## gM (Envelope glycoprotein M), Human herpesvirus 1 [P04288]

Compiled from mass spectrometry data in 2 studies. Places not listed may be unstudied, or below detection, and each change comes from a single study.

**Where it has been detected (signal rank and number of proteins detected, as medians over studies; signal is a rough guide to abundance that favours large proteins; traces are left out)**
* iPSC-derived neurons (Homo sapiens with Human alphaherpesvirus 1) — rank 1600 of 8400 (1 study)
* monocyte-derived mature dendritic cells (Homo sapiens with Human alphaherpesvirus 1) — rank 2300 of 3900 (1 study)
* monocyte-derived mature dendritic cells (Homo sapiens with Human alphaherpesvirus 2) — rank 2700 of 3900 (1 study)

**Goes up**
* human iPSC-derived (KOLF2.1J) neurons differentiated for 21 days | HSV-1 (MOI 0.1, 5 days) vs mock infection | 25× (n=3)
* human iPSC-derived (KOLF2.1J) neurons differentiated for 21 days | HSV-1 (MOI 1, 5 days) vs mock infection | 23× (n=3)
* human iPSC-derived (KOLF2.1J) neurons differentiated for 21 days | HSV-1 (MOI 5, 5 days) vs mock infection | 27× (n=3)
* monocyte-derived mature dendritic cells generated in culture from human blood | HSV-1 infection (8 h) vs mock infection | quantified only in HSV-1 8 h (n=3)
* monocyte-derived mature dendritic cells generated in culture from human blood | HSV-2 infection (16 h) vs mock infection | quantified only in HSV-2 16 h (n=3)